ANKRD26 – Ankyrin repeat domain-containing protein 26, Homo sapiens

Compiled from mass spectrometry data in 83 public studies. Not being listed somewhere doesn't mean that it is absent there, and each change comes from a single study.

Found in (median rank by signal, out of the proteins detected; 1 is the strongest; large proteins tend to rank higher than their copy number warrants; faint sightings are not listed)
- medulla oblongata; #710 of 2900 (1 study)
- occipital cortex; #850 of 3800 (1 study)
- lung tumor; #1600 of 6800 (2 studies, 780 to 2500)
- HepAD38 cells; #1500 of 4400 (1 study)
- parietal cortex; #1500 of 3700 (1 study)
- AsPC-1 cells; #2200 of 6700 (1 study)
- brain; #1900 of 4300 (2 studies, 1000 to 2900)
- HaCaT cells; #3100 of 6600 (1 study)
- LM2 cells; #3300 of 7400 (1 study)
- HaCaT cells (Homo sapiens with Human alphaherpesvirus 1); #3100 of 6600 (1 study)
- HFFF-TERT fibroblasts (Homo sapiens with human cytomegalovirus); #3600 of 7300 (1 study)
- hTERT RPE-1 cells; #3800 of 7800 (2 studies, 3200 to 4300)
- 1321N1 cells; #4500 of 11000 (1 study)
- BT-20 cells; #4000 of 8100 (1 study)
- HEK293 cells; #4200 of 8800 (4 studies, 3300 to 4600)
- HT-1080 cells; #4300 of 8900 (1 study)
- Flp-In T-REx 293 cells; #4400 of 8300 (1 study)
- HEK293T cells; #4300 of 7600 (5 studies, 3400 to 6600)
- Hs 578T cells; #3700 of 5500 (1 study)
- SH-SY5Y cells; #4700 of 9000 (2 studies, 4100 to 5400)
- Mast97 cells; #4700 of 8700 (1 study)
- LS1034 cells; #4400 of 7900 (1 study)
- MAST109 cells; #4700 of 8700 (1 study)
- intestinal organoid monolayers (Homo sapiens with microbial community); #4000 of 6300 (1 study)
- HFFF-TERT fibroblasts (Homo sapiens with Human betaherpesvirus 5); #4600 of 7800 (1 study)
- valve interstitial cells; #4600 of 7600 (1 study)
- MDA-MB-231 cells; #4900 of 8500 (2 studies, 3700 to 6100)
- mesenchymal stem cells; #4300 of 6300 (1 study)
- MIA PaCa-2 cells; #4600 of 7000 (1 study)
- KCNR cells; #5200 of 8700 (1 study)
- D283 Med cells; #5500 of 9600 (1 study)
- OCI-Ly1 cells; #5100 of 7900 (1 study)
- fibroblasts; #5000 of 7300 (1 study)
- iPSC-derived cardiomyocytes; #6200 of 11000 (1 study)
- SK-MEL-28 cells; #6100 of 11000 (1 study)
- embryoid bodies; #5800 of 9500 (1 study)
- fibroblasts (Homo sapiens with Murine respirovirus); #5100 of 7300 (1 study)
- embryonic stem cells; #5700 of 9300 (2 studies, 5300 to 6200)
- COR-L24 cells; #5600 of 8500 (1 study)
- kidney tubular epithelial cells; #5900 of 9200 (1 study)
- foreskin fibroblasts; #5900 of 9000 (1 study)
- induced pluripotent stem cells; #6100 of 9600 (1 study)
- HCT116 cells; #6500 of 11000 (1 study)
- Huh7 cells; #6600 of 11000 (1 study)
- MDA-MB-468 cells; #6700 of 11000 (1 study)
- T-REx-293 cells; #6200 of 8900 (1 study)
- LS180 cells; #7000 of 11000 (1 study)

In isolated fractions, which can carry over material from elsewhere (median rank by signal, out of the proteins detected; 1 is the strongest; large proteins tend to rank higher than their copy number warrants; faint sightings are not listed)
- T47D cells, mitochondria; #320 of 2100 (1 study)
- MDA-MB-231 cells, mitochondria; #490 of 2100 (1 study)
- KE-37 cells, centrosomes; #610 of 3000 (1 study)
- MCF-12F cells, mitochondria; #600 of 2100 (1 study)
- glioblastoma cells, mitochondria-associated membranes; #1700 of 7500 (1 study)

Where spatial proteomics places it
- cytosol, including cytoskeleton; HCC827 cells
- mitochondrial matrix; U251 cells
- nucleolus; HEK293 cells

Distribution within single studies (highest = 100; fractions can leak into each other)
- HCC1937 cells 100, HCC70 cells 85, BT-549 cells 74, MCF7 cells 64, down to SK-BR-3 cells 41
- CCRF-CEM cells 100, TALL-104 cells 77, COG-LL-356h cells 76, COG-LL-317 cells 73, down to MN-60 cells 12
- HEK293T cells 100, RPE1 cells 95, U2OS cells 64, HCT116 cells 31
- AsPC-1 cells 100, MIA PaCa-2 cells 7, SW1990 cells 2

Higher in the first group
- primary B cells isolated from human peripheral blood and cultured; EBV infection (4 days) vs uninfected: 1.4× (n=3)
- primary B cells isolated from human peripheral blood and cultured; EBV infection (7 days) vs uninfected: 1.6× (n=3)
- primary B cells isolated from human peripheral blood and cultured; EBV infection (14 days) vs uninfected: 1.6× (n=3)
- human PANC-1 pancreatic carcinoma cells; vvDD-IL2 vaccinia virus infection vs mock: 1.5× (n=4)
- human induced pluripotent stem cell-derived retinal pigment epithelium monolayers; 48 h after enzymatic dissociation vs undissociated monolayer: 2.1× (n=3)

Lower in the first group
- human A549-ACE2 cells; SARS-CoV-2 infection (24 h) vs uninfected: 1.4× (n=2)
- H9 human embryonic stem cells differentiating into induced neurons by NGN2 induction; day 8 vs day 0 of neuronal differentiation: 2.3× (n=2)
- H9 human embryonic stem cells differentiating into induced neurons by NGN2 induction; day 10 vs day 0 of neuronal differentiation: 2.2× (n=2)
- H9 human embryonic stem cells differentiating into induced neurons by NGN2 induction; day 12 vs day 0 of neuronal differentiation: 1.9× (n=2)
- human induced pluripotent stem cells 201B7 vs human dermal fibroblasts HDF1388 in culture; iPSC 201B7 vs parental dermal fibroblasts: quantified only in Fibroblasts (n=3)
- human Ff-I01 iPSCs differentiated into hepatocyte-like cells in 2D culture; day 21 of differentiation vs day 0 iPSCs: 1.8× (n=3)
- human MDA-MB-231 breast cancer cells; palbociclib (7 days) vs DMSO, in serum-containing medium: 1.4× (n=2)
- human NCI-H1944 lung adenocarcinoma cells; IFN-γ (24 h) vs no IFN-γ, both with PTP4A1 siRNA: 1.4× (n=3)
- human NCI-H1944 lung adenocarcinoma cells; IFN-γ (48 h) vs no IFN-γ, both with PTP4A1 siRNA: 1.4× (n=3)
- human PaTu-8988T pancreatic cancer cells; 5 uM brequinar (24 h) vs DMSO: 1.4× (n=3)
- human induced pluripotent stem cell-derived retinal pigment epithelium monolayers; 12 h after enzymatic dissociation vs undissociated monolayer: 4.6× (n=3)
- human SH-SY5Y neuroblastoma cells; differentiation for 10 days vs undifferentiated, wild type: 2.1× (n=3)
- human SW1222 colorectal cancer cells; hypoxia vs normoxia, both at pH 6.4: 2.1× (n=3)
- human SW1222 colorectal cancer cells; acidic pH 6.4 vs pH 7.4, both in hypoxia: 1.8× (n=3)

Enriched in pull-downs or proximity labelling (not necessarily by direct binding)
- streptavidin pull-downs of BioID-labelled proteins from human Flp-In T-REx 293 cells; PIH1D1 BioID vs EGFP BioID, with FBS: quantified only in PIH1D1 FBS (n=3)
- streptavidin pull-downs of BioID-labelled proteins from human Flp-In T-REx 293 cells; UXT BioID vs EGFP BioID, with FBS: quantified only in UXT FBS (n=3)
- tagged-bait pull-downs from human Flp-In T-REx 293 cells; ADAR1 p150 wild-type bait vs GFP control bait, no interferon: 7× (n=2)
- BirA*-FLAG bait BioID streptavidin pull-downs from human Flp-In T-REx 293 cells; Kir2.1 wild-type BioID vs transmembrane control BioID: quantified only in Kir2.1 WT (n=3)
- GFP-Trap pull-downs from doxycycline-induced human Flp-In T-REx 293 cells; GFP-FIP200 pull-down vs GFP alone, complete medium: 9.5× (n=3)
- GFP-Trap pull-downs from doxycycline-induced human Flp-In T-REx 293 cells; GFP-FIP200 pull-down vs GFP alone, EBSS starvation for 2 h: 22× (n=3)
- streptavidin pull-downs from human Flp-In T-REx HEK293 cells expressing BirA* fusion proteins, treated with tetracycline and biotin; EPHB6-BirA*-FLAG pull-down vs YFP-BirA*-FLAG control: quantified only in EPHB6 bait (n=3)
- streptavidin pull-downs of miniTurbo proximity labelling in human Flp-In T-REx 293 cells; LYN-miniTurbo pull-down vs GFP-miniTurbo, both DMSO: 5.2× (n=3)
- streptavidin pull-downs from human HEK293T cells; miniTurbo-CSNK1G1 (30 min biotin) vs miniTurbo-V5 alone (60 min biotin): quantified only in CK1γ1 bait (n=3)
- streptavidin pull-downs from human HEK293T cells; miniTurbo-CSNK1G2 (30 min biotin) vs miniTurbo-V5 alone (60 min biotin): quantified only in CK1γ2 bait (n=3)
- streptavidin pull-downs from human HEK293T cells; miniTurbo-CSNK1G3 (30 min biotin) vs miniTurbo-V5 alone (60 min biotin): quantified only in CK1γ3 bait (n=3)
- streptavidin pull-downs from human HEK293 T-REx cells expressing BirA*-FLAG fusions, induced with tetracycline and treated with biotin; EPHA2-BirA*-FLAG BioID vs YFP-BirA*-FLAG control: quantified only in EPHA2 BioID (n=3)
- streptavidin pull-downs of biotinylated proteins from human HEK293 T-REx cells expressing miniTurboID-V5; PRICKLE2 miniTurboID vs miniTurboID alone: 3.5× (n=5)
- streptavidin pull-downs of biotinylated proteins from human HEK293 T-REx cells expressing miniTurboID-V5; PRICKLE3 miniTurboID vs miniTurboID alone: 6.2× (n=5)
- streptavidin pull-downs of biotinylated proteins from human MRC-5/hTERT lung fibroblasts expressing TurboID fusions; TYK2-TurboID vs TurboID-GFP-NES, both with IFN-α2 for 20 min: quantified only in TYK2 20 min (n=3)
- streptavidin pull-downs of biotinylated proteins from human MRC-5/hTERT lung fibroblasts expressing TurboID fusions; TYK2-TurboID vs TurboID-GFP-NES, both with IFN-α2 for 120 min: quantified only in TYK2 120 min (n=3)
- anti-TY-1 pull-downs from human RPE1 hTERT TP53-/- BRCA1-/- cells with dox-inducible BRCA1 constructs; BRCA1 lacking exon 11 pull-down vs empty vector pull-down: quantified only in BRCA1 delta11 (n=3)

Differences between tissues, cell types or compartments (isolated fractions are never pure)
- Homo sapiens A549 cells; late vs early endosomes, infected without amphotericin B: 3.5× higher (n=3)

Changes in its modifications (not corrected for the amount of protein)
- S11 phosphorylation (Q9UPS8): human MCF7 breast cancer cells; long-term estrogen-deprived (LTED) vs parental, both serum-starved and unstimulated: 4.3× lower (n=3)
- S11 phosphorylation (Q9UPS8): human PANC-1 pancreatic carcinoma cells; vvDD-IL2 vaccinia virus infection vs mock: 1.5× lower (n=4)
- S15 phosphorylation (Q9UPS8): human BL-2 Burkitt lymphoma cells; 30 min anti-IgM stimulation vs unstimulated, both with DMSO solvent: 1.5× higher (n=2)
- S15 phosphorylation (Q9UPS8): human cardiac myocytes (HCM) in culture; 10% serum (10 min) vs untreated: 2.2× lower (n=4)
- S288 phosphorylation (Q9UPS8): human ML-1 cells; 10% serum (10 min) vs untreated: 1.9× lower (n=4)
- S312 and/or S314 phosphorylation (Q9UPS8): human OVCAR5 ovarian cancer cells; cisplatin for 24 h vs untreated, V5-CT45 cells: 3.1× higher (n=4)
- S489 phosphorylation (Q9UPS8): human RPE-1 retinal pigment epithelial cells; DYRK1A(WT)-SFB overexpression vs parental: 1.6× lower (n=4)
- S489 phosphorylation (Q9UPS8): human RPE-1 retinal pigment epithelial cells; kinase-dead DYRK1A(K188R)-SFB vs wild-type DYRK1A-SFB overexpression: 1.5× higher (n=4)
- S530 phosphorylation (Q9UPS8): human RPE1 epithelial cells; DYRK1B-SFB overexpression (doxycycline, 36 h) vs DYRK1B control line: 1.5× lower (n=2)
- S631 phosphorylation (Q9UPS8): human ACHN kidney cancer cells with RICTOR shRNA vs human ACHN kidney cancer cells with scrambled shRNA; RICTOR shRNA vs scrambled shRNA, both not irradiated: 1.6× lower (n=4)
- S631 phosphorylation (Q9UPS8): human DLD-1 cells; 10% serum (10 min) vs untreated: 1.8× lower (n=4)
- S631 phosphorylation (Q9UPS8): human OVCAR-8 ovarian cancer cells; brigatinib (2.5 µM, 24 h) vs untreated: 1.4× higher (n=3)
- S631 phosphorylation (Q9UPS8): human retinal pigment epithelial cells; USP7 inhibitor (2 h) vs untreated: 1.4× lower (n=3)
- S631 phosphorylation (Q9UPS8): human retinal pigment epithelial cells; okadaic acid vs untreated: 1.7× lower (n=3)
- S631 phosphorylation (Q9UPS8): human RPE-1 retinal pigment epithelial cells; DYRK1A(WT)-SFB overexpression vs parental: 1.3× lower (n=4)
- S631 phosphorylation (Q9UPS8): human SW-480 colorectal adenocarcinoma cells; LB-100 (4 µM, 12 h) vs untreated: 1.8× lower (n=4)
- Y296 tyrosine phosphorylation (Q9UPS8): human TMD8 B-cell lymphoma cells expressing analog-sensitive CSK-T266G; 3-IB-PP1 (120 min) vs DMSO: 3× lower (n=2)